## related RAS viral (r-ras) oncogene homolog 2 (RRAS2), Equus caballus

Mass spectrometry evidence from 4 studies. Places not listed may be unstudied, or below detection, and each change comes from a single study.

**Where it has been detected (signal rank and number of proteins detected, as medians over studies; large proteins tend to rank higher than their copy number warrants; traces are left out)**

- right atrium — #1300 of 4800 (1 study)
- right ventricle — #1500 of 4600 (1 study)
- left ventricle — #1600 of 3600 (2 studies, 1500 to 1700)
- left atrium — #1700 of 3800 (2 studies, 1500 to 1900)
- myofibroblasts — #1800 of 3200 (1 study)
- superficial digital flexor tendon — #3100 of 4600 (1 study)